HIV-1 and SARS-CoV-2 co-infected versus uninfected primary human brain astrocytes (1 to 437 of 1311)

Primary human cortical astrocytes were exposed to HIV-1 ADA and, a week later, to SARS-CoV-2 at a multiplicity of infection of 1. They were harvested 24 hours after the second infection and compared with uninfected astrocytes from the same donors. Both viruses replicate poorly in astrocytes, which lack CD4 and support only restricted SARS-CoV-2 replication. Proteins were measured by TMTpro isobaric-tag mass spectrometry.

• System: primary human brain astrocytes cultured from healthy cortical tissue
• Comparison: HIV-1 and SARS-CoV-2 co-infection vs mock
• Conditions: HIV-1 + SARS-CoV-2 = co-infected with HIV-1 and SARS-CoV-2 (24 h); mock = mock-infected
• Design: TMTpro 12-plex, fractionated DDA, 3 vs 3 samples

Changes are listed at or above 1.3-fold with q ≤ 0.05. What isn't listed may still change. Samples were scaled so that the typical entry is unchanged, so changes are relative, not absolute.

Of 5582 proteins compared, 676 were higher and 635 lower in “HIV-1 + SARS-CoV-2” than in “mock”.

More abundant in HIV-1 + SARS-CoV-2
gene	accession	factor
HLA-DQA2	P01906	7.1-fold
SMC6	Q96SB8	6.7-fold
PLEKHO1	Q53GL0	4.2-fold
CXCL6	P80162	4.1-fold
CD74	P04233	3.9-fold
HLA-DRA	P01903	3.9-fold
HLA-DPB1	P04440	3.8-fold
SOD2	P04179	3.6-fold
TRAPPC9	Q96Q05	3.6-fold
HLA-DPA1	P20036	3.5-fold
H1-1	Q02539	3.4-fold
VCAM1	P19320	3.3-fold
HMGA2	P52926	3.2-fold
HLA-H	P01893	3.2-fold
ANGPTL4	Q9BY76	3.1-fold
GBP7	Q8N8V2	3-fold
DAAM2	Q86T65	3-fold
PANX2	Q96RD6	2.8-fold
HMGB2	P26583	2.8-fold
H1-3	P16402	2.8-fold
EFNB1	P98172	2.6-fold
SUSD2	Q9UGT4	2.6-fold
CRABP2	P29373	2.6-fold
S100A4	P26447	2.5-fold
HAUS5	O94927	2.5-fold
CD63	P08962	2.5-fold
CRIP1	P50238	2.4-fold
LRP1B	Q9NZR2	2.4-fold
HSPE1	P61604	2.4-fold
H2AC6	Q93077	2.4-fold
H2AX	P16104	2.4-fold
HMGA1	P17096	2.3-fold
CXCL8	P10145	2.3-fold
CCS	O14618	2.3-fold
FAM184A	Q8NB25	2.3-fold
GSTM5	P46439	2.3-fold
NAMPT	P43490	2.2-fold
H2BC26	Q8N257	2.2-fold
H2AC21	Q8IUE6	2.2-fold
SOX2	P48431	2.2-fold
H1-5	P16401	2.2-fold
CEBPB	P17676	2.2-fold
PPIF	P30405	2.2-fold
IGF2BP1	Q9NZI8	2.2-fold
H1-4	P10412	2.1-fold
NVL	O15381	2.1-fold
CA12	O43570	2.1-fold
SPINT1	O43278	2.1-fold
CTSS	P25774	2.1-fold
ATP1B1	P05026	2.1-fold
SAA1	P0DJI8	2.1-fold
RMND5A	Q9H871	2.1-fold
PSIP1	O75475	2.1-fold
S100A9	P06702	2.1-fold
IFNGR1	P15260	2.1-fold
MYO15A	Q9UKN7	2.1-fold
TMPO	P42167	2.1-fold
HLA-G	P17693	2.1-fold
STS	P08842	2.1-fold
H2AZ2	Q71UI9	2.1-fold
H2BC12	O60814	2.1-fold
HSPD1	P10809	2.1-fold
H2AC20	Q16777	2-fold
SORL1	Q92673	2-fold
ATP7B	P35670	2-fold
TSPAN3	O60637	2-fold
S100A8	P05109	2-fold
C1QTNF3	Q9BXJ4	2-fold
HLA-DQB1	P01920	2-fold
C3	P01024	2-fold
HNRNPAB	Q99729	2-fold
PTX3	P26022	2-fold
SLC7A11	Q9UPY5	2-fold
SLC43A3	Q8NBI5	2-fold
TFAM	Q00059	1.9-fold
SAP130	Q9H0E3	1.9-fold
H1-10	Q92522	1.9-fold
CD55	P08174	1.9-fold
DMAC2L	Q99766	1.9-fold
PAPLN	O95428	1.9-fold
HMGB1	P09429	1.9-fold
KIF4A	O95239	1.9-fold
CNPY3	Q9BT09	1.9-fold
TINAGL1	Q9GZM7	1.9-fold
NDE1	Q9NXR1	1.9-fold
MAN1A1	P33908	1.9-fold
AKAP8	O43823	1.9-fold
TAGLN3	Q9UI15	1.9-fold
IFIH1	Q9BYX4	1.9-fold
CKB	P12277	1.9-fold
RCN1	Q15293	1.9-fold
APOO	Q9BUR5	1.9-fold
ESF1	Q9H501	1.9-fold
NOL8	Q76FK4	1.9-fold
RING1	Q06587	1.8-fold
SDC4	P31431	1.8-fold
CBX3	Q13185	1.8-fold
NPM1	P06748	1.8-fold
COL3A1	P02461	1.8-fold
F11R	Q9Y624	1.8-fold
FUS	P35637	1.8-fold
NOVA1	P51513	1.8-fold
HMG20A	Q9NP66	1.8-fold
NMES1	Q9C002	1.8-fold
RACGAP1	Q9H0H5	1.8-fold
WTAP	Q15007	1.8-fold
CP	P00450	1.8-fold
RBMX	P38159	1.8-fold
COX6B1	P14854	1.8-fold
DNAJC9	Q8WXX5	1.8-fold
TMED4	Q7Z7H5	1.8-fold
CBX1	P83916	1.8-fold
FAM98B	Q52LJ0	1.8-fold
PSPC1	Q8WXF1	1.8-fold
TNFAIP2	Q03169	1.8-fold
SRSF3	P84103	1.8-fold
SNU13	P55769	1.8-fold
NASP	P49321	1.8-fold
ANXA8L1	Q5VT79	1.8-fold
FAM162A	Q96A26	1.8-fold
OGDHL	Q9ULD0	1.8-fold
SRSF7	Q16629	1.8-fold
CTSC	P53634	1.8-fold
U2AF1	Q01081	1.8-fold
SDK1	Q7Z5N4	1.8-fold
SAFB	Q15424	1.8-fold
ALYREF	Q86V81	1.8-fold
SDHB	P21912	1.7-fold
AK3	Q9UIJ7	1.7-fold
CTDSPL2	Q05D32	1.7-fold
RBBP4	Q09028	1.7-fold
HSPA9	P38646	1.7-fold
SCAF1	Q9H7N4	1.7-fold
APOE	P02649	1.7-fold
WNT5A	P41221	1.7-fold
THOC7	Q6I9Y2	1.7-fold
TTYH3	Q9C0H2	1.7-fold
BET1	O15155	1.7-fold
MTRF1L	Q9UGC7	1.7-fold
COA3	Q9Y2R0	1.7-fold
AKR1B10	O60218	1.7-fold
MME	P08473	1.7-fold
STOM	P27105	1.7-fold
KDM2A	Q9Y2K7	1.7-fold
MAFF	Q9ULX9	1.7-fold
LCP1	P13796	1.7-fold
ZC3H13	Q5T200	1.7-fold
ZNF326	Q5BKZ1	1.7-fold
CYP27A1	Q02318	1.7-fold
RYR3	Q15413	1.7-fold
BCL7B	Q9BQE9	1.7-fold
DCN	P07585	1.7-fold
CD82	P27701	1.7-fold
ZNG1B	Q8IUF1	1.7-fold
PQBP1	O60828	1.7-fold
SMARCE1	Q969G3	1.7-fold
THYN1	Q9P016	1.7-fold
PRTFDC1	Q9NRG1	1.7-fold
TOMM70	O94826	1.7-fold
CTNNBL1	Q8WYA6	1.7-fold
UQCC2	Q9BRT2	1.7-fold
SNW1	Q13573	1.7-fold
ACIN1	Q9UKV3	1.7-fold
HMGN2	P05204	1.7-fold
GMEB2	Q9UKD1	1.7-fold
SRRT	Q9BXP5	1.7-fold
NOL12	Q9UGY1	1.7-fold
GLRX2	Q9NS18	1.7-fold
SRSF1	Q07955	1.7-fold
NPM3	O75607	1.7-fold
HNRNPH3	P31942	1.7-fold
FOLH1	Q04609	1.7-fold
PHB1	P35232	1.7-fold
PABPN1	Q86U42	1.7-fold
HDGF	P51858	1.7-fold
HDGFL3	Q9Y3E1	1.7-fold
STRBP	Q96SI9	1.7-fold
SMDT1	Q9H4I9	1.7-fold
CREB1	P16220	1.7-fold
KHDRBS1	Q07666	1.7-fold
NOP16	Q9Y3C1	1.7-fold
RBM10	P98175	1.7-fold
NDUFA8	P51970	1.6-fold
SYNE3	Q6ZMZ3	1.6-fold
TOMM20	Q15388	1.6-fold
COL12A1	Q99715	1.6-fold
RBM4	Q9BWF3	1.6-fold
STOML2	Q9UJZ1	1.6-fold
CENPV	Q7Z7K6	1.6-fold
HNRNPDL	O14979	1.6-fold
ANP32A	P39687	1.6-fold
LMNB1	P20700	1.6-fold
NTPCR	Q9BSD7	1.6-fold
LUC7L3	O95232	1.6-fold
NDUFA7	O95182	1.6-fold
CCDC178	Q5BJE1	1.6-fold
ENY2	Q9NPA8	1.6-fold
RBM8A	Q9Y5S9	1.6-fold
PPP4R2	Q9NY27	1.6-fold
POU3F3	P20264	1.6-fold
COQ3	Q9NZJ6	1.6-fold
GGT5	P36269	1.6-fold
HSPA6	P17066	1.6-fold
SRSF6	Q13247	1.6-fold
PPIE	Q9UNP9	1.6-fold
SRSF5	Q13243	1.6-fold
CHCHD3	Q9NX63	1.6-fold
BMI1	P35226	1.6-fold
HMOX1	P09601	1.6-fold
CARHSP1	Q9Y2V2	1.6-fold
SYNE2	Q8WXH0	1.6-fold
ISY1	Q9ULR0	1.6-fold
KGD4	P82909	1.6-fold
MFAP1	P55081	1.6-fold
SAP18	O00422	1.6-fold
SRSF2	Q01130	1.6-fold
MBD3	O95983	1.6-fold
CEP131	Q9UPN4	1.6-fold
ARG1	P05089	1.6-fold

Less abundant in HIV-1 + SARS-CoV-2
gene name	accession	factor
AQP1	P29972	7.8-fold
EPHX1	P07099	5.8-fold
TTF2	Q9UNY4	4.6-fold
ALDH1A2	O94788	4.5-fold
CD70	P32970	4.4-fold
ITGA4	P13612	3.9-fold
MFAP2	P55001	3.4-fold
LUM	P51884	3-fold
PALLD	Q8WX93	2.9-fold
TGFB1I1	O43294	2.9-fold
CRYAB	P02511	2.8-fold
PDLIM5	Q96HC4	2.7-fold
FAP	Q12884	2.7-fold
CALD1	Q05682	2.7-fold
PPME1	Q9Y570	2.7-fold
HSPB1	P04792	2.6-fold
SLC7A5	Q01650	2.6-fold
DOCK3	Q8IZD9	2.6-fold
CSRP1	P21291	2.5-fold
LMOD1	P29536	2.5-fold
PDLIM7	Q9NR12	2.5-fold
AFG1L	Q8WV93	2.5-fold
TRAM2	Q15035	2.5-fold
ADAM12	O43184	2.5-fold
EPDR1	Q9UM22	2.5-fold
TSPO	P30536	2.4-fold
SARS2	Q9NP81	2.4-fold
TPM1	P09493	2.3-fold
NT5DC3	Q86UY8	2.3-fold
TPM2	P07951	2.3-fold
MYADM	Q96S97	2.3-fold
ACTA1	P68133	2.3-fold
FBLN1	P23142	2.3-fold
TAGLN	Q01995	2.3-fold
APOL2	Q9BQE5	2.3-fold
HLA-A	P04439	2.3-fold
IGFBP7	Q16270	2.2-fold
CAP1	Q01518	2.2-fold
FILIP1L	Q4L180	2.2-fold
ACTA2	P62736	2.2-fold
NUCKS1	Q9H1E3	2.2-fold
ALDH1B1	P30837	2.2-fold
HLA-B	P01889	2.2-fold
CEMIP	Q8WUJ3	2.1-fold
JPH2	Q9BR39	2.1-fold
ARF4	P18085	2.1-fold
TNS1	Q9HBL0	2.1-fold
CES1	P23141	2.1-fold
WDR1	O75083	2-fold
PYGL	P06737	2-fold
VKORC1	Q9BQB6	2-fold
VASP	P50552	2-fold
CRYZ	Q08257	2-fold
ATP13A2	Q9NQ11	2-fold
MT-ATP6	P00846	2-fold
VAT1	Q99536	2-fold
LMCD1	Q9NZU5	2-fold
CIB1	Q99828	2-fold
SQLE	Q14534	2-fold
DDX19B	Q9UMR2	2-fold
MAPK1	P28482	2-fold
FHL2	Q14192	2-fold
LOXL4	Q96JB6	2-fold
PEA15	Q15121	2-fold
ILK	Q13418	2-fold
GALC	P54803	2-fold
DHCR7	Q9UBM7	2-fold
FITM2	Q8N6M3	2-fold
CAP2	P40123	2-fold
NARS1	O43776	1.9-fold
LIMS1	P48059	1.9-fold
ACOX3	O15254	1.9-fold
POSTN	Q15063	1.9-fold
PSAT1	Q9Y617	1.9-fold
EIF2AK3	Q9NZJ5	1.9-fold
NAGK	Q9UJ70	1.9-fold
PICALM	Q13492	1.9-fold
BACE2	Q9Y5Z0	1.9-fold
PDLIM4	P50479	1.9-fold
EHD2	Q9NZN4	1.9-fold
GJA1	P17302	1.9-fold
FBLIM1	Q8WUP2	1.9-fold
RIGI	O95786	1.9-fold
MYL9	P24844	1.9-fold
RNF121	Q9H920	1.9-fold
GSN	P06396	1.9-fold
EPHB2	P29323	1.9-fold
NIPSNAP3A	Q9UFN0	1.9-fold
KDELR1	P24390	1.9-fold
PAWR	Q96IZ0	1.8-fold
ACSL3	O95573	1.8-fold
UAP1L1	Q3KQV9	1.8-fold
ACTN1	P12814	1.8-fold
SLC2A1	P11166	1.8-fold
ASNS	P08243	1.8-fold
ARPC2	O15144	1.8-fold
POTEF	A5A3E0	1.8-fold
SLC3A2	P08195	1.8-fold
MEST	Q5EB52	1.8-fold
CPPED1	Q9BRF8	1.8-fold
OAT	P04181	1.8-fold
FERMT2	Q96AC1	1.8-fold
CNN3	Q15417	1.8-fold
ARPC4	P59998	1.8-fold
GARS1	P41250	1.8-fold
ARHGAP1	Q07960	1.8-fold
ARPC1A	Q92747	1.8-fold
CCN2	P29279	1.8-fold
MFGE8	Q08431	1.8-fold
PFN1	P07737	1.8-fold
DNAJB4	Q9UDY4	1.8-fold
DCTN3	O75935	1.8-fold
ARPC1B	O15143	1.8-fold
SORBS3	O60504	1.8-fold
RPS4Y1	P22090	1.8-fold
ARL1	P40616	1.8-fold
VCL	P18206	1.7-fold
GOPC	Q9HD26	1.7-fold
MVP	Q14764	1.7-fold
RAB29	O14966	1.7-fold
DGKA	P23743	1.7-fold
FRMD5	Q7Z6J6	1.7-fold
ACTN3	Q08043	1.7-fold
RRAD	P55042	1.7-fold
ARFGAP3	Q9NP61	1.7-fold
NEK7	Q8TDX7	1.7-fold
DHRS3	O75911	1.7-fold
FADS3	Q9Y5Q0	1.7-fold
REEP2	Q9BRK0	1.7-fold
CCDC30	Q5VVM6	1.7-fold
CAMK2B	Q13554	1.7-fold
SORBS1	Q9BX66	1.7-fold
TMEM167A	Q8TBQ9	1.7-fold
TRAPPC10	P48553	1.7-fold
MSMO1	Q15800	1.7-fold
CNN2	Q99439	1.7-fold
LPCAT2	Q7L5N7	1.7-fold
PRSS23	O95084	1.7-fold
MTPN	P58546	1.7-fold
COPZ2	Q9P299	1.7-fold
SEC23A	Q15436	1.7-fold
PTPRE	P23469	1.7-fold
LDLRAP1	Q5SW96	1.7-fold
FBN1	P35555	1.7-fold
B2M	P61769	1.7-fold
LMF2	Q9BU23	1.7-fold
PKM	P14618	1.7-fold
MYO1C	O00159	1.7-fold
SLC7A1	P30825	1.7-fold
CLEC4F	Q8N1N0	1.7-fold
FAM114A1	Q8IWE2	1.7-fold
WNK1	Q9H4A3	1.7-fold
FZD7	O75084	1.7-fold
OSBPL10	Q9BXB5	1.7-fold
COMMD8	Q9NX08	1.7-fold
ASCC3	Q8N3C0	1.7-fold
MT-ND2	P03891	1.7-fold
MPV17	P39210	1.7-fold
CAPN1	P07384	1.7-fold
MMP14	P50281	1.7-fold
GBP1	P32455	1.7-fold
STK38L	Q9Y2H1	1.7-fold
IARS1	P41252	1.7-fold
PFDN1	O60925	1.6-fold
FOCAD	Q5VW36	1.6-fold
PTPRM	P28827	1.6-fold
MAGED1	Q9Y5V3	1.6-fold
CYFIP1	Q7L576	1.6-fold
PARP4	Q9UKK3	1.6-fold
ANPEP	P15144	1.6-fold
LPP	Q93052	1.6-fold
HACD2	Q6Y1H2	1.6-fold
PLPP6	Q8IY26	1.6-fold
PARVA	Q9NVD7	1.6-fold
TBC1D2	Q9BYX2	1.6-fold
GALNT3	Q14435	1.6-fold
FSCN1	Q16658	1.6-fold
PDXDC1	Q6P996	1.6-fold
GALNT2	Q10471	1.6-fold
MYL6	P60660	1.6-fold
CORO1C	Q9ULV4	1.6-fold
SERPINH1	P50454	1.6-fold
BCAT2	O15382	1.6-fold
PTDSS1	P48651	1.6-fold
ALDH9A1	P49189	1.6-fold
ITGB5	P18084	1.6-fold
CDIP1	Q9H305	1.6-fold
RPS2	P15880	1.6-fold
PLAU	P00749	1.6-fold
FHL1	Q13642	1.6-fold
CAPG	P40121	1.6-fold
LCLAT1	Q6UWP7	1.6-fold
BLVRA	P53004	1.6-fold
MOXD1	Q6UVY6	1.6-fold
FLNB	O75369	1.6-fold
SEC61A1	P61619	1.6-fold
EIF2B1	Q14232	1.6-fold
NFASC	O94856	1.6-fold
MAPK3	P27361	1.6-fold
MAP1S	Q66K74	1.6-fold
EOGT	Q5NDL2	1.6-fold
CMBL	Q96DG6	1.6-fold
PRKAG1	P54619	1.6-fold
FTL	P02792	1.6-fold
SEC14L2	O76054	1.6-fold
RRM2B	Q7LG56	1.6-fold
COPZ1	P61923	1.6-fold
RHEB	Q15382	1.6-fold
MICAL1	Q8TDZ2	1.6-fold
SPECC1	Q5M775	1.6-fold
REEP3	Q6NUK4	1.6-fold
L3HYPDH	Q96EM0	1.6-fold
SBDS	Q9Y3A5	1.6-fold
HSD17B12	Q53GQ0	1.6-fold
TGFB2	P61812	1.6-fold
GNPDA2	Q8TDQ7	1.6-fold
ORMDL3	Q8N138	1.6-fold
FN3KRP	Q9HA64	1.6-fold

MHC class II chains, CD74, GBP7, CXCL6, VCAM1 and SOD2 rise, together with linker histones H1.1 and H1.3 and HMGB2. Small heat-shock proteins (CRYAB, HSPB1) fall, as do actin-associated contractile proteins (caldesmon, leiomodin-1, PDLIM5, PDLIM7, CSRP1) and aquaporin-1.